**Brassica oleracea A0A0D3BYD7 Fructose-bisphosphate aldolase**

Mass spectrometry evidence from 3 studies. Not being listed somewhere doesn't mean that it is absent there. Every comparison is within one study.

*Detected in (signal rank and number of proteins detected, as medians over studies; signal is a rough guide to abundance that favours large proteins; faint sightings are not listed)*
  leaf [no. 130 of 5200 (1 study)]
  seedling [no. 28 of 120 (1 study)]

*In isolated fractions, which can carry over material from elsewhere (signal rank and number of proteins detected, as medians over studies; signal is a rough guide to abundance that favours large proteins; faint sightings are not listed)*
  apoplast, extracellular vesicles [no. 16 of 890 (1 study)]